## glgC Glucose-1-phosphate adenylyltransferase in Escherichia coli

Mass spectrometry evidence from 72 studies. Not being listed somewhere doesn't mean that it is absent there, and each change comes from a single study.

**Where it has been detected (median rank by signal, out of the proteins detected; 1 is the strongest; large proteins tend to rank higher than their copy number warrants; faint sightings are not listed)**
biofilm | #490 of 2100 (2 studies, 400 to 570)
cultured cells (Escherichia coli with Eggerthella lenta) | #440 of 1300 (1 study)
cultured cells | #530 of 1700 (60 studies, middle half 440 to 790)
cultured cells (Escherichia coli with Piromyces finnis) | #520 of 1600 (1 study)
adhered cells | #450 of 1000 (1 study)
cultured cells (Escherichia coli with Escherichia phage hildybeyeler) | #720 of 2400 (1 study)
cultured cells (Escherichia coli with Escherichia virus T7) | #810 of 2700 (1 study)

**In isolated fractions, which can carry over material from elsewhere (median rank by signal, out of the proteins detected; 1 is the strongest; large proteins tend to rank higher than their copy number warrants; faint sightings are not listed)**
cultured cells, soluble high molecular weight fraction | #310 of 1800 (1 study)
cultured cells, soluble fraction | #500 of 2100 (1 study)

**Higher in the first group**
L31 deletion vs wild type — Escherichia coli K-12 MG1655 cells — 1.8x (n=3)
fur deletion vs wild type, anaerobic growth — uropathogenic Escherichia coli CFT073 cells grown in MOPS glucose minimal medium — 1.5x (n=3)
carbon starvation (4 h in M9 salts without carbon) vs exponential growth in LB — Escherichia coli K-12 cultures grown in LB — 3.9x (n=2)
EPEC-0 infection (2 h) vs uninfected — human SNU-C5 colorectal cancer cells — 3.9x (n=2)
EPEC-1 infection (2 h) vs uninfected — human SNU-C5 colorectal cancer cells — 25x (n=2)
EPEC-2 infection (2 h) vs uninfected — human SNU-C5 colorectal cancer cells — 11x (n=2)
EPEC-1 TirAA infection (2 h) vs uninfected — human SNU-C5 colorectal cancer cells — 29x (n=2)

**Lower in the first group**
dnaKJ deletion vs wild type — Escherichia coli MG1655 cells grown in LB — 2x (n=2)
editing-deficient IleRS vs wild-type IleRS, both with clpB deletion and valine added — Escherichia coli K-12 cells — 2.4x (n=4)
editing-deficient IleRS vs wild-type IleRS, both with clpB deletion and norvaline added — Escherichia coli K-12 cells — 2.6x (n=4)
valine added vs no addition, editing-deficient IleRS with clpB deletion — Escherichia coli K-12 cells — 2.4x (n=4)
norvaline added vs no addition, editing-deficient IleRS with clpB deletion — Escherichia coli K-12 cells — 2.4x (n=4); this study has 2 more such comparisons
periplasmic hGH production (Hbp signal peptide) vs empty vector — Escherichia coli W3110 Δrha cells carrying a rhamnose-inducible expression vector, grown in LB — 1.7x (n=3)
aerobic vs anaerobic growth, wild type — Escherichia coli K-12 MG1655 cells grown in MOPS glucose minimal medium — 1.5x (n=3)
90 min outgrowth vs stationary phase (0 min) — Escherichia coli K-12 cells growing in LB — 7.2x (n=2)
hfq deletion vs wild type — Escherichia coli K-12 MG1655 cells grown in Gutnick minimal medium and nitrogen-starved for 24 h — 1.4x (n=3)
reduced CM-AMP1 (sub-lethal) vs untreated — Escherichia coli K-12 cultures — 2.2x (n=5)
nitroxoline-resistant mutant M7 vs wild type — Escherichia coli ATCC 25922 grown to early stationary phase in Mueller-Hinton broth — 1.6x (n=4)
nitroxoline-resistant mutant M10 vs wild type — Escherichia coli ATCC 25922 grown to early stationary phase in Mueller-Hinton broth — 1.9x (n=4)
5x rnpA49 amplification vs rnpA49 parent, both at 40 C — Escherichia coli K-12 MG1655 cultures — 1.3x (n=2)
recA deletion vs wild type, both treated with ciprofloxacin — Escherichia coli ATCC 25922 cultures in LB medium — 1.6x (n=6)
corramycin (0.125x MIC) vs DMSO — Escherichia coli ATCC 25922 cells grown in LB to early stationary phase — 2.2x (n=4)
glucose plus casamino acids vs glucose only, wild type — Escherichia coli BW25113 cells grown in M9 minimal medium — 2.2x (n=3)
glucose plus casamino acids vs glucose only, argR deletion — Escherichia coli BW25113 cells grown in M9 minimal medium — 1.6x (n=3)
strain LY177 vs strain BW25113, both in glucose — Escherichia coli cells grown in M9 minimal medium — 1.8x (n=3)

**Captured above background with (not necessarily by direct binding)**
PL5 probe enrichment vs DMSO — probe-labelled proteins enriched from live Escherichia coli K12 ΔpdxJ cells — 2.6x (n=3)
PL8 probe enrichment vs DMSO — probe-labelled proteins enriched from live Escherichia coli K12 ΔpdxJ cells — 2.7x (n=3)
RpoC-3xFLAG pull-down vs no-FLAG control pull-down — anti-FLAG pull-downs from formaldehyde-crosslinked Escherichia coli MG1655 cultures — 34x (n=3)
Resc4 pull-down vs column without bait — soluble lysate of Escherichia coli on Ni-NTA columns — quantified only in Resc4 bait (n=2)